I79_001034 Vitronectin, Cricetulus griseus

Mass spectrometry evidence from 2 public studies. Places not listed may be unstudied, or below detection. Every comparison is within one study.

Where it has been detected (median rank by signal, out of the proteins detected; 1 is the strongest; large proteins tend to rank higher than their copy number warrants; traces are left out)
• CHO-K1GS cells: no. 1100 of 4700 (1 study)
• CHO-K1 cells: no. 1400 of 5000 (2 studies, 540 to 2200)

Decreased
• stationary phase (168 h) vs exponential growth phase (96 h) — non-antibody-producing CHO-K1GS cells grown in shake-flask culture — 2x (n=4)